# Pseudomonas aeruginosa PA5436 Biotin carboxylase

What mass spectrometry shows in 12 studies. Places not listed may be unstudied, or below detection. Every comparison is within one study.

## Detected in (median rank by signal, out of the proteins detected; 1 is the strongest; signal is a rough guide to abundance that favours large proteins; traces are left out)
cultured cells (Pseudomonas aeruginosa with Pseudomonas phage WCHPA-P1)  #420 of 3400 (1 study)
cultured cells  #520 of 2800 (10 studies, middle half 370 to 690)
cultured cells (Pseudomonas aeruginosa with Pseudomonas phage phiKZ)  #580 of 3000 (2 studies, 350 to 800)
intracellular in epithelial cells (Pseudomonas aeruginosa with Homo sapiens)  #1000 of 4200 (1 study)